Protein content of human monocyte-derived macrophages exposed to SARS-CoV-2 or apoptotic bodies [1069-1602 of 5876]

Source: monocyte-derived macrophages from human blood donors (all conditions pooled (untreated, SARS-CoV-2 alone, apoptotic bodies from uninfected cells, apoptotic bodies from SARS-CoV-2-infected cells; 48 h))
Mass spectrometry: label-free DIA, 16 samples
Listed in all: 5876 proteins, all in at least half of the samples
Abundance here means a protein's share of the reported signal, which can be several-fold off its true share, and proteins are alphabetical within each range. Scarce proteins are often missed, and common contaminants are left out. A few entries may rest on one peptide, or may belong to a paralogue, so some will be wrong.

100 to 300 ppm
ABCE1 (ATP-binding cassette sub-family E member 1)
ACAT1 (Acetyl-CoA acetyltransferase, mitochondrial)
ACOT13 (Acyl-coenzyme A thioesterase 13)
ACOT9 (Acyl-coenzyme A thioesterase 9, mitochondrial)
ACSL3 (Fatty acid CoA ligase Acsl3)
ACSL5 (Long-chain-fatty-acid--CoA ligase 5)
ACTR3B (Actin-related protein 3B)
ADK (Adenosine kinase)
ADO (2-aminoethanethiol dioxygenase)
ADPGK (ADP-dependent glucokinase)
ADSL (Adenylosuccinate lyase)
AIMP1 (Aminoacyl tRNA synthase complex-interacting multifunctional protein 1)
AK3 (GTP:AMP phosphotransferase AK3, mitochondrial)
ALDH16A1 (Aldehyde dehydrogenase family 16 member A1)
ALDH3B1 (Aldehyde dehydrogenase family 3 member B1)
ALOX5 (Polyunsaturated fatty acid 5-lipoxygenase)
ALYREF (THO complex subunit 4)
AMPD2 (AMP deaminase 2)
ANP32B (Acidic leucine-rich nuclear phosphoprotein 32 family member B)
AP1G1 (AP-1 complex subunit gamma-1)
AP2B1 (AP-2 complex subunit beta)
AP2M1 (AP-2 complex subunit mu)
ARF6 (ADP-ribosylation factor 6)
ARHGAP18 (Rho GTPase-activating protein 18)
ARHGEF6 (Rho guanine nucleotide exchange factor 6)
ARMT1 (Damage-control phosphatase ARMT1)
ARRB1 (Beta-arrestin-1)
ATP2B1 (Plasma membrane calcium-transporting ATPase 1)
ATP6V0A1 (V-type proton ATPase 116 kDa subunit a 1)
C4B (Complement C4-B)
CARS1 (Cysteine--tRNA ligase, cytoplasmic)
CASP1 (Caspase-1)
CBL (E3 ubiquitin-protein ligase CBL)
CDK5RAP3 (CDK5 regulatory subunit-associated protein 3)
CDS2 (Phosphatidate cytidylyltransferase 2)
CHID1 (Chitinase domain-containing protein 1)
CHMP4B (Charged multivesicular body protein 4b)
CISD2 (CDGSH iron-sulfur domain-containing protein 2)
CNN2 (Calponin-2)
CPNE3 (Copine-3)
CPOX (Oxygen-dependent coproporphyrinogen-III oxidase, mitochondrial)
CPT1A (Carnitine O-palmitoyltransferase 1, liver isoform)
CRYZ (Quinone oxidoreductase)
CYB5B (Cytochrome b5 type B)
CYB5R1 (NADH-cytochrome b5 reductase 1)
DAAM1 (Disheveled-associated activator of morphogenesis 1)
DCTN3 (Dynactin subunit 3)
DCXR (L-xylulose reductase)
DDB1 (DNA damage-binding protein 1)
DDX6 (Probable ATP-dependent RNA helicase DDX6)
DHX15 (ATP-dependent RNA helicase DHX15)
DHX9 (ATP-dependent RNA helicase A)
DLAT (Dihydrolipoyllysine-residue acetyltransferase component of pyruvate dehydrogenase complex, mitochondrial)
DNM1L (Dynamin-1-like protein)
DOK3 (Docking protein 3)
DSTN (Destrin)
DUSP3 (Dual specificity protein phosphatase 3)
DYNLL1 (Dynein light chain 1, cytoplasmic)
DYSF (Dysferlin)
EHD1 (EH domain-containing protein 1)
EIF2S1 (Eukaryotic translation initiation factor 2 subunit 1)
EIF3D (Eukaryotic translation initiation factor 3 subunit D)
EIF3G (Eukaryotic translation initiation factor 3 subunit G)
EIF3I (Eukaryotic translation initiation factor 3 subunit I)
EIF3L (Eukaryotic translation initiation factor 3 subunit L)
ELMO2 (Engulfment and cell motility protein 2)
ELOVL1 (Very long chain fatty acid elongase 1)
ENG (Endoglin)
ENOPH1 (Enolase-phosphatase E1)
ERMP1 (Endoplasmic reticulum metallopeptidase 1)
FAH (Fumarylacetoacetase)
FAM120A (Constitutive coactivator of PPAR-gamma-like protein 1)
FAM162A (Protein FAM162A)
FKBP2 (Peptidyl-prolyl cis-trans isomerase FKBP2)
FKBP4 (Peptidyl-prolyl cis-trans isomerase FKBP4)
FKBP8 (Peptidyl-prolyl cis-trans isomerase FKBP8)
FUS (RNA-binding protein FUS)
FYCO1 (FYVE and coiled-coil domain-containing protein 1)
GATD3B
GBP1 (Guanylate-binding protein 1)
GFM1 (Elongation factor G, mitochondrial)
GFPT1 (Glutamine--fructose-6-phosphate aminotransferase [isomerizing] 1)
GGA1 (ADP-ribosylation factor-binding protein GGA1)
GGCT (Gamma-glutamylcyclotransferase)
GNAQ (Guanine nucleotide-binding protein G(q) subunit alpha)
GOLGA2 (Golgin subfamily A member 2)
GOT1 (Aspartate aminotransferase, cytoplasmic)
H1-4 (Histone H1.4)
HACD3 (Very-long-chain (3R)-3-hydroxyacyl-CoA dehydratase 3)
HAGH (Hydroxyacylglutathione hydrolase, mitochondrial)
HLA-DMB (HLA class II histocompatibility antigen, DM beta chain)
HNMT (Histamine N-methyltransferase)
HNRNPL (Heterogeneous nuclear ribonucleoprotein L)
HPRT1 (Hypoxanthine-guanine phosphoribosyltransferase)
HTATIP2 (Protein HTATIP2)
HUWE1 (E3 ubiquitin-protein ligase HUWE1)
IDE (Insulin-degrading enzyme)
IL1RN (Interleukin-1 receptor antagonist protein)
ILK (Scaffold protein ILK)
ILVBL (2-hydroxyacyl-CoA lyase 2)
INF2 (Inverted formin-2)
IRF5 (Interferon regulatory factor 5)
ISYNA1 (Inositol-3-phosphate synthase 1)
KIF20B (Kinesin-like protein KIF20B)
KIF5B (Kinesin-1 heavy chain)
LACTB2 (Endoribonuclease LACTB2)
LAMTOR1 (Ragulator complex protein LAMTOR1)
LCP2 (Lymphocyte cytosolic protein 2)
LETM1 (Mitochondrial proton/calcium exchanger protein)
LRP10 (Low-density lipoprotein receptor-related protein 10)
LRSAM1 (E3 ubiquitin-protein ligase LRSAM1)
LYPLA1 (Acyl-protein thioesterase 1)
MAGT1 (Dolichyl-diphosphooligosaccharide--protein glycosyltransferase subunit MAGT1)
MANF (Mesencephalic astrocyte-derived neurotrophic factor)
MAPK14 (Mitogen-activated protein kinase 14)
MGST1 (Microsomal glutathione S-transferase 1)
MNDA (Myeloid cell nuclear differentiation antigen)
MOB1B (MOB kinase activator 1B)
MYO1D (Unconventional myosin-Id)
MYO1E (Unconventional myosin-Ie)
NAA15 (N-alpha-acetyltransferase 15, NatA auxiliary subunit)
NAGA (Alpha-N-acetylgalactosaminidase)
NAP1L4 (Nucleosome assembly protein 1-like 4)
NBEAL2 (Neurobeachin-like protein 2)
NCOA2 (Nuclear receptor coactivator 2)
NDUFA13 (NADH dehydrogenase [ubiquinone] 1 alpha subcomplex subunit 13)
NDUFV1 (NADH dehydrogenase [ubiquinone] flavoprotein 1, mitochondrial)
NIPSNAP3A (Protein NipSnap homolog 3A)
NIT2 (Omega-amidase NIT2)
NMES1 (Normal mucosa of esophagus-specific gene 1 protein)
NPM1 (Nucleophosmin)
NUDC (Nuclear migration protein nudC)
NUTF2 (Nuclear transport factor 2)
OLA1 (Obg-like ATPase 1)
OPA1 (Dynamin-like GTPase OPA1, mitochondrial)
ORM1 (Alpha-1-acid glycoprotein 1)
OS9 (Protein OS-9)
PCYT1A (Choline-phosphate cytidylyltransferase A)
PDAP1 (28 kDa heat- and acid-stable phosphoprotein)
PDCD6 (Programmed cell death protein 6)
PDE12 (2',5'-phosphodiesterase 12)
PDHB (Pyruvate dehydrogenase E1 component subunit beta, mitochondrial)
PECAM1 (Platelet endothelial cell adhesion molecule)
PGP (Glycerol-3-phosphate phosphatase)
PGRMC2 (Membrane-associated progesterone receptor component 2)
PLCB2 (1-phosphatidylinositol 4,5-bisphosphate phosphodiesterase beta-2)
PLCG2 (1-phosphatidylinositol 4,5-bisphosphate phosphodiesterase gamma-2)
PLP2 (Proteolipid protein 2)
PLXND1 (Plexin-D1)
PNPLA6 (Patatin-like phospholipase domain-containing protein 6)
PPCS (Phosphopantothenate--cysteine ligase)
PPP1R21 (Protein phosphatase 1 regulatory subunit 21)
PPP1R8 (Nuclear inhibitor of protein phosphatase 1)
PPP3CB (Serine/threonine-protein phosphatase 2B catalytic subunit beta isoform)
PRCP (Lysosomal Pro-X carboxypeptidase)
PRDX2 (Peroxiredoxin-2)
PSMB9 (Proteasome subunit beta type-9)
PSMC6 (26S proteasome regulatory subunit 10B)
PSMD5 (26S proteasome non-ATPase regulatory subunit 5)
PTGR1 (Prostaglandin reductase 1)
PTPRA (Receptor-type tyrosine-protein phosphatase alpha)
PUF60 (Poly(U)-binding-splicing factor PUF60)
QDPR (Dihydropteridine reductase)
QKI (KH domain-containing RNA-binding protein QKI)
RAB11FIP1 (Rab11 family-interacting protein 1)
RAB5A (Ras-related protein Rab-5A)
RAB6A (Ras-related protein Rab-6A)
RAB9A (Ras-related protein Rab-9A)
RABGAP1 (Rab GTPase-activating protein 1)
RABGGTA (Geranylgeranyl transferase type-2 subunit alpha)
RBBP4 (Histone-binding protein RBBP4)
RCC1 (Regulator of chromosome condensation)
RER1 (Protein RER1)
RHEB (GTP-binding protein Rheb)
RIT1 (GTP-binding protein Rit1)
RMDN3 (Regulator of microtubule dynamics protein 3)
RPL14 (Large ribosomal subunit protein eL14)
RPL22 (Large ribosomal subunit protein eL22)
RPL26L1 (Ribosomal protein uL24-like)
RPL27 (Large ribosomal subunit protein eL27)
RPL38 (Large ribosomal subunit protein eL38)
RPL8 (Large ribosomal subunit protein uL2)
RPS2 (Small ribosomal subunit protein uS5)
RPS3A (Small ribosomal subunit protein eS1)
RPS6KA3 (Ribosomal protein S6 kinase alpha-3)
RTCB (RNA-splicing ligase RtcB homolog)
SAMM50 (Sorting and assembly machinery component 50 homolog)
SAR1B (Small COPII coat GTPase SAR1B)
SARS1 (Serine--tRNA ligase, cytoplasmic)
SASH3 (SAM and SH3 domain-containing protein 3)
SDHA (Succinate dehydrogenase [ubiquinone] flavoprotein subunit, mitochondrial)
SEC24A (Protein transport protein Sec24A)
SERBP1 (SERPINE1 mRNA-binding protein 1)
SF3B1 (Splicing factor 3B subunit 1)
SH3GLB1 (Endophilin-B1)
SLC17A5 (Sialin)
SLC25A4 (ADP/ATP translocase 1)
SLC6A6 (Sodium- and chloride-dependent taurine transporter)
SLC7A5 (Large neutral amino acids transporter small subunit 1)
SLIRP (SRA stem-loop-interacting RNA-binding protein, mitochondrial)
SNAP23 (Synaptosomal-associated protein 23)
SNRNP70 (U1 small nuclear ribonucleoprotein 70 kDa)
SNRPD3 (Small nuclear ribonucleoprotein Sm D3)
SNTB1 (Beta-1-syntrophin)
SNX12 (Sorting nexin-12)
SNX27 (Sorting nexin-27)
SORT1 (Sortilin)
SPCS3 (Signal peptidase complex subunit 3)
SRC (Proto-oncogene tyrosine-protein kinase Src)
SRSF2 (Serine/arginine-rich splicing factor 2)
SRSF3 (Serine/arginine-rich splicing factor 3)
STARD7 (StAR-related lipid transfer protein 7, mitochondrial)
STAT5A (Signal transducer and activator of transcription 5A)
STIM1 (Stromal interaction molecule 1)
STK24 (Serine/threonine-protein kinase 24)
SUGT1 (Protein SGT1 homolog)
SULT1A1 (Sulfotransferase 1A1)
SYK (Tyrosine-protein kinase SYK)
SYPL1 (Synaptophysin-like protein 1)
TAP2 (Antigen peptide transporter 2)
THEMIS2 (Protein THEMIS2)
TM9SF3 (Transmembrane 9 superfamily member 3)
TM9SF4 (Transmembrane 9 superfamily member 4)
TMCO1 (Calcium load-activated calcium channel)
TMED4 (Transmembrane emp24 domain-containing protein 4)
TOMM22 (Mitochondrial import receptor subunit TOM22 homolog)
TOR1AIP1 (Torsin-1A-interacting protein 1)
TP53I3 (Quinone oxidoreductase PIG3)
TRAPPC3 (Trafficking protein particle complex subunit 3)
TRIM25 (E3 ubiquitin/ISG15 ligase TRIM25)
TSG101 (Tumor susceptibility gene 101 protein)
TTC39B (Tetratricopeptide repeat protein 39B)
TTLL12 (Tubulin--tyrosine ligase-like protein 12)
UBA6 (Ubiquitin-like modifier-activating enzyme 6)
UBE2I (SUMO-conjugating enzyme UBC9)
UBXN1 (UBX domain-containing protein 1)
UFL1 (E3 UFM1-protein ligase 1)
UNC45A (Protein unc-45 homolog A)
UPF1 (Regulator of nonsense transcripts 1)
UPP1 (Uridine phosphorylase 1)
VAC14 (Protein VAC14 homolog)
VAV1 (Proto-oncogene vav)
VMA21 (Vacuolar ATPase assembly integral membrane protein VMA21)
VPS25 (Vacuolar protein-sorting-associated protein 25)
VPS4B (Vacuolar protein sorting-associated protein 4B)
WBP2 (WW domain-binding protein 2)
YKT6 (Synaptobrevin homolog YKT6)
ZMPSTE24 (CAAX prenyl protease 1 homolog)

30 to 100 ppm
AAK1 (AP2-associated protein kinase 1)
ABCD1 (ATP-binding cassette sub-family D member 1)
ABHD10 (Palmitoyl-protein thioesterase ABHD10, mitochondrial)
ABHD14B (Putative protein-lysine deacylase ABHD14B)
ABR (Active breakpoint cluster region-related protein)
ABRAXAS2 (BRISC complex subunit Abraxas 2)
ACAP2 (Arf-GAP with coiled-coil, ANK repeat and PH domain-containing protein 2)
ACBD3 (Golgi resident protein GCP60)
ADAM10 (Disintegrin and metalloproteinase domain-containing protein 10)
ADRM1 (Proteasomal ubiquitin receptor ADRM1)
AFG3L2 (Mitochondrial inner membrane m-AAA protease component AFG3L2)
ALDH4A1 (Delta-1-pyrroline-5-carboxylate dehydrogenase, mitochondrial)
ALG2 (Alpha-1,3/1,6-mannosyltransferase ALG2)
AP1G2 (AP-1 complex subunit gamma-like 2)
AP2A2 (AP-2 complex subunit alpha-2)
API5 (Apoptosis inhibitor 5)
ARHGEF1 (Rho guanine nucleotide exchange factor 1)
ARL1 (ADP-ribosylation factor-like protein 1)
ARRB2 (Beta-arrestin-2)
ATP6V0C (V-type proton ATPase 16 kDa proteolipid subunit c)
ATP6V0D2 (V-type proton ATPase subunit d 2)
BAG6 (Large proline-rich protein BAG6)
BAK1 (Bcl-2 homologous antagonist/killer)
BAX (Apoptosis regulator BAX)
BIN1 (Myc box-dependent-interacting protein 1)
CACYBP (Calcyclin-binding protein)
CAMK1 (Calcium/calmodulin-dependent protein kinase type 1)
CAMK2D (Calcium/calmodulin-dependent protein kinase type II subunit delta)
CASP8 (Caspase-8)
CCDC22 (Coiled-coil domain-containing protein 22)
CCDC6 (Coiled-coil domain-containing protein 6)
CCDC88B (Coiled-coil domain-containing protein 88B)
CD300A (CMRF35-like molecule 8)
CEPT1 (Choline/ethanolaminephosphotransferase 1)
CERT1 (Ceramide transfer protein)
CKAP5 (Cytoskeleton-associated protein 5)
CLIP1 (CAP-Gly domain-containing linker protein 1)
CLPTM1 (Putative lipid scramblase CLPTM1)
CMTM6 (CKLF-like MARVEL transmembrane domain-containing protein 6)
CNIH4 (Protein cornichon homolog 4)
CNP (2',3'-cyclic-nucleotide 3'-phosphodiesterase)
CNPY2 (Protein canopy homolog 2)
COMMD4 (COMM domain-containing protein 4)
COPS4 (COP9 signalosome complex subunit 4)
CP (Ceruloplasmin)
CPD (Carboxypeptidase D)
CPNE1 (Copine-1)
CPT2 (Carnitine O-palmitoyltransferase 2, mitochondrial)
CPVL (Probable serine carboxypeptidase CPVL)
CRKL (Crk-like protein)
CSDE1 (Cold shock domain-containing protein E1)
CSNK2A2 (Casein kinase II subunit alpha')
CTPS1 (CTP synthase 1)
CUL4A (Cullin-4A)
DDX17 (Probable ATP-dependent RNA helicase DDX17)
DERA (Deoxyribose-phosphate aldolase)
DHRS11 (Dehydrogenase/reductase SDR family member 11)
DHRS9 (Dehydrogenase/reductase SDR family member 9)
DNAJA1 (DnaJ homolog subfamily A member 1)
DOCK8 (Dedicator of cytokinesis protein 8)
DOK2 (Docking protein 2)
DPM1 (Dolichol-phosphate mannosyltransferase subunit 1)
DYNC1I2 (Cytoplasmic dynein 1 intermediate chain 2)
DYNC1LI1 (Cytoplasmic dynein 1 light intermediate chain 1)
DYNC1LI2 (Cytoplasmic dynein 1 light intermediate chain 2)
ECHDC1 (Ethylmalonyl-CoA decarboxylase)
ECI1 (Enoyl-CoA delta isomerase 1, mitochondrial)
ECPAS (Proteasome adapter and scaffold protein ECM29)
EEF1A2 (Elongation factor 1-alpha 2)
EIF2B3 (Translation initiation factor eIF2B subunit gamma)
EIF3J (Eukaryotic translation initiation factor 3 subunit J)
EIF3M (Eukaryotic translation initiation factor 3 subunit M)
EIF4A3 (Eukaryotic initiation factor 4A-III)
EIF4E (Eukaryotic translation initiation factor 4E)
EIF4G2 (Eukaryotic translation initiation factor 4 gamma 2)
EIF5 (Eukaryotic translation initiation factor 5)
EIF6 (Eukaryotic translation initiation factor 6)
EMC7 (Endoplasmic reticulum membrane protein complex subunit 7)
ENTPD1 (Ectonucleoside triphosphate diphosphohydrolase 1)
EPB41L2 (Band 4.1-like protein 2)
EPS15 (Epidermal growth factor receptor substrate 15)
ERAP2 (Endoplasmic reticulum aminopeptidase 2)
ERH (Enhancer of rudimentary homolog)
FAF2 (FAS-associated factor 2)
FARSA (Phenylalanine--tRNA ligase alpha subunit)
FARSB (Phenylalanine--tRNA ligase beta subunit)
FDXR (NADPH:adrenodoxin oxidoreductase, mitochondrial)
FKBP15 (FK506-binding protein 15)
FMNL1 (Formin-like protein 1)
FNTA (Protein farnesyltransferase/geranylgeranyltransferase type-1 subunit alpha)
FSCN1 (Fascin)
FUBP3 (Far upstream element-binding protein 3)
FUNDC2 (FUN14 domain-containing protein 2)
GALNT12 (Polypeptide N-acetylgalactosaminyltransferase 12)
GAPVD1 (GTPase-activating protein and VPS9 domain-containing protein 1)
GART (Trifunctional purine biosynthetic protein adenosine-3)
GBF1 (Golgi-specific brefeldin A-resistance guanine nucleotide exchange factor 1)
GBP2 (Guanylate-binding protein 2)
GCA (Grancalcin)
GMIP (GEM-interacting protein)
GNAI3 (Guanine nucleotide-binding protein G(i) subunit alpha-3)
GPAA1 (GPI-anchor transamidase component GPAA1)
GPAT3 (Glycerol-3-phosphate acyltransferase 3)
GPD1L (Glycerol-3-phosphate dehydrogenase 1-like protein)
GPX4 (Phospholipid hydroperoxide glutathione peroxidase GPX4)
GSPT1 (Eukaryotic peptide chain release factor GTP-binding subunit ERF3A)
HDAC2 (Histone deacetylase 2)
HDGF (Hepatoma-derived growth factor)
HECTD3 (E3 ubiquitin-protein ligase HECTD3)
HIBADH (3-hydroxyisobutyrate dehydrogenase, mitochondrial)
HMGCL (Hydroxymethylglutaryl-CoA lyase, mitochondrial)
HMOX1 (Heme oxygenase 1)
HMOX2 (Heme oxygenase 2)
HNRNPR (Heterogeneous nuclear ribonucleoprotein R)
HS1BP3 (HCLS1-binding protein 3)
HSD17B11 (Estradiol 17-beta-dehydrogenase 11)
HTT (Huntingtin)
IDH3B (Isocitrate dehydrogenase [NAD] subunit beta, mitochondrial)
IER3IP1 (Immediate early response 3-interacting protein 1)
IFI35 (Interferon-induced 35 kDa protein)
IGF2R (Cation-independent mannose-6-phosphate receptor)
ILF3 (Interleukin enhancer-binding factor 3)
IMPDH1 (Inosine-5'-monophosphate dehydrogenase 1)
IPO5 (Importin-5)
IRF8 (Interferon regulatory factor 8)
ITPA (Inosine triphosphate pyrophosphatase)
ITPR1 (Inositol 1,4,5-trisphosphate-gated calcium channel ITPR1)
KIF1B (Kinesin-like protein KIF1B)
KYAT3 (Kynurenine--oxoglutarate transaminase 3)
LAIR1 (Leukocyte-associated immunoglobulin-like receptor 1)
LAMTOR3 (Ragulator complex protein LAMTOR3)
LMNB1 (Lamin-B1)
LPL (Lipoprotein lipase)
LRCH1 (Leucine-rich repeat and calponin homology domain-containing protein 1)
LYN (Tyrosine-protein kinase Lyn)
MACROH2A1 (Core histone macro-H2A.1)
MAP2K1 (Dual specificity mitogen-activated protein kinase kinase 1)
MBOAT7 (Membrane-bound acylglycerophosphatidylinositol O-acyltransferase MBOAT7)
MMS19 (MMS19 nucleotide excision repair protein homolog)
MPDU1 (Mannose-P-dolichol utilization defect 1 protein)
MTDH (Protein LYRIC)
NADK (NAD kinase)
NAGLU (Alpha-N-acetylglucosaminidase)
NAPRT (Nicotinate phosphoribosyltransferase)
NAXE (NAD(P)H-hydrate epimerase)
NCF4 (Neutrophil cytosol factor 4)
NDUFA4 (Cytochrome c oxidase subunit NDUFA4)
NDUFB10 (NADH dehydrogenase [ubiquinone] 1 beta subcomplex subunit 10)
NDUFB4 (NADH dehydrogenase [ubiquinone] 1 beta subcomplex subunit 4)
NDUFS1 (NADH-ubiquinone oxidoreductase 75 kDa subunit, mitochondrial)
NDUFS2 (NADH dehydrogenase [ubiquinone] iron-sulfur protein 2, mitochondrial)
NDUFS3 (NADH dehydrogenase [ubiquinone] iron-sulfur protein 3, mitochondrial)
NEK7 (Serine/threonine-protein kinase Nek7)
NES (Nestin)
NLN (Neurolysin, mitochondrial)
NLRP2 (NACHT, LRR and PYD domains-containing protein 2)
NPC1 (NPC intracellular cholesterol transporter 1)
OAT (Ornithine aminotransferase, mitochondrial)
OSBPL8 (Oxysterol-binding protein-related protein 8)
OXSR1 (Serine/threonine-protein kinase OSR1)
PAFAH1B1 (Platelet-activating factor acetylhydrolase IB subunit beta)
PAFAH1B2 (Platelet-activating factor acetylhydrolase IB subunit alpha2)
PAICS (Bifunctional phosphoribosylaminoimidazole carboxylase/phosphoribosylaminoimidazole succinocarboxamide synthetase)
PARP1 (Poly [ADP-ribose] polymerase 1)
PCNA (Proliferating cell nuclear antigen)
PDCD10 (Programmed cell death protein 10)
PDLIM4 (PDZ and LIM domain protein 4)
PDLIM5 (PDZ and LIM domain protein 5)
PDLIM7 (PDZ and LIM domain protein 7)
PEX14 (Peroxisomal membrane protein PEX14)
PGM1 (Phosphoglucomutase-1)
PGRMC1 (Membrane-associated progesterone receptor component 1)
PIK3AP1 (Phosphoinositide 3-kinase adapter protein 1)
PIP4K2A (Phosphatidylinositol 5-phosphate 4-kinase type-2 alpha)
PITPNB (Phosphatidylinositol transfer protein beta isoform)
PLAA (Phospholipase A-2-activating protein)
PLPBP (Pyridoxal phosphate homeostasis protein)
PPM1G (Protein phosphatase 1G)
PPP1R18 (Phostensin)
PREB (Guanine nucleotide-exchange factor SEC12)
PRKAR2A (cAMP-dependent protein kinase type II-alpha regulatory subunit)
PRKCB (Protein kinase C beta type)
PRMT5 (Protein arginine N-methyltransferase 5)
PRPS2 (Ribose-phosphate pyrophosphokinase 2)
PRRC1 (Protein PRRC1)
PRXL2B (Prostamide/prostaglandin F synthase)
PSMD4 (26S proteasome non-ATPase regulatory subunit 4)
PTGES3 (Prostaglandin E synthase 3)
PTGS1 (Prostaglandin G/H synthase 1)
PTPN12 (Tyrosine-protein phosphatase non-receptor type 12)
QTRT2 (Queuine tRNA-ribosyltransferase accessory subunit 2)
RAB32 (Ras-related protein Rab-32)
RABEP1 (Rab GTPase-binding effector protein 1)
RABGGTB (Geranylgeranyl transferase type-2 subunit beta)
RAD23A (UV excision repair protein RAD23 homolog A)
RBM39 (RNA-binding protein 39)
RNF213 (E3 ubiquitin-protein ligase RNF213)
RO60 (RNA-binding protein RO60)
ROCK1 (Rho-associated protein kinase 1)
RP2 (Protein XRP2)
RPE (Ribulose-phosphate 3-epimerase)
RPL10 (Large ribosomal subunit protein uL16)
RPL13A (Large ribosomal subunit protein uL13)
RPL17 (Large ribosomal subunit protein uL22)
RPL19 (Large ribosomal subunit protein eL19)
RPL3 (Large ribosomal subunit protein uL3)
RPL31 (Large ribosomal subunit protein eL31)
RPL35A (Large ribosomal subunit protein eL33)
RPS11 (Small ribosomal subunit protein uS17)
RRAGA (Ras-related GTP-binding protein A)
RTCA (RNA 3'-terminal phosphate cyclase)
RTN1 (Reticulon-1)
RUFY1 (RUN and FYVE domain-containing protein 1)
RUVBL2 (RuvB-like 2)
SCAMP4 (Secretory carrier-associated membrane protein 4)
SCD (Stearoyl-CoA desaturase)
SCFD1 (Sec1 family domain-containing protein 1)
SEC23A (Protein transport protein Sec23A)
SEL1L (Protein sel-1 homolog 1)
SHPK (Sedoheptulokinase)
SLC11A1 (Natural resistance-associated macrophage protein 1)
SLC15A3 (Solute carrier family 15 member 3)
SLC25A1 (Tricarboxylate transport protein, mitochondrial)
SLC29A3 (Equilibrative nucleoside transporter 3)
SLC30A7 (Zinc transporter 7)
SLC35A4 (SLC35A4 upstream open reading frame protein)
SLC37A2 (Glucose-6-phosphate exchanger SLC37A2)
SNRNP200 (U5 small nuclear ribonucleoprotein 200 kDa helicase)
SNRPD2 (Small nuclear ribonucleoprotein Sm D2)
SNRPE (Small nuclear ribonucleoprotein E)
SNX6 (Sorting nexin-6)
SORBS3 (Vinexin)
SORD (Sorbitol dehydrogenase)
SPAG9 (C-Jun-amino-terminal kinase-interacting protein 4)
SPART (Spartin)
SPG21 (Maspardin)
SPRYD4 (SPRY domain-containing protein 4)
SPTBN1 (Spectrin beta chain, non-erythrocytic 1)
SRI (Sorcin)
SRPRB (Signal recognition particle receptor subunit beta)
SRRM2 (Serine/arginine repetitive matrix protein 2)
SRSF11 (Serine/arginine-rich splicing factor 11)
SRSF7 (Serine/arginine-rich splicing factor 7)
STAT2 (Signal transducer and activator of transcription 2)
STAT4 (Signal transducer and activator of transcription 4)
STRN (Striatin)
STX4 (Syntaxin-4)
STX5 (Syntaxin-5)
STX8 (Syntaxin-8)
SUCLA2 (Succinate--CoA ligase [ADP-forming] subunit beta, mitochondrial)
SUCLG1 (Succinate--CoA ligase [ADP/GDP-forming] subunit alpha, mitochondrial)
SUCLG2 (Succinate--CoA ligase [GDP-forming] subunit beta, mitochondrial)
SUMF2 (Inactive C-alpha-formylglycine-generating enzyme 2)
SYNGR1 (Synaptogyrin-1)
TARDBP (TAR DNA-binding protein 43)
TBCA (Tubulin-specific chaperone A)
TEX264 (Testis-expressed protein 264)
TIA1 (Cytotoxic granule associated RNA binding protein TIA1)
TIMM50 (Mitochondrial import inner membrane translocase subunit TIM50)
TIMM9 (Mitochondrial import inner membrane translocase subunit Tim9)
TMED7 (Transmembrane emp24 domain-containing protein 7)
TMEM165 (Putative divalent cation/proton antiporter TMEM165)
TMEM30A (Cell cycle control protein 50A)
TMPO (Lamina-associated polypeptide 2, isoforms beta/gamma)
TMT1A (Thiol S-methyltransferase TMT1A)
TMX3 (Protein disulfide-isomerase TMX3)
TMX4 (Thioredoxin-related transmembrane protein 4)
TNPO3 (Transportin-3)
TOM1 (Target of Myb1 membrane trafficking protein)
TPR (Nucleoprotein TPR)
TRAPPC12 (Trafficking protein particle complex subunit 12)
TSN (Translin)
TST (Thiosulfate sulfurtransferase)
TTYH3 (Protein tweety homolog 3)
UBE2E3 (Ubiquitin-conjugating enzyme E2 E3)
UBE2Z (Ubiquitin-conjugating enzyme E2 Z)
UBQLN1 (Ubiquilin-1)
UBR4 (E3 ubiquitin-protein ligase UBR4)
UTRN (Utrophin)
VPS13C (Intermembrane lipid transfer protein VPS13C)
VPS29 (Vacuolar protein sorting-associated protein 29)
VTA1 (Vacuolar protein sorting-associated protein VTA1 homolog)
WASHC3 (WASH complex subunit 3)
WFS1 (Wolframin)
WIPF1 (WAS/WASL-interacting protein family member 1)
XPO1 (Exportin-1)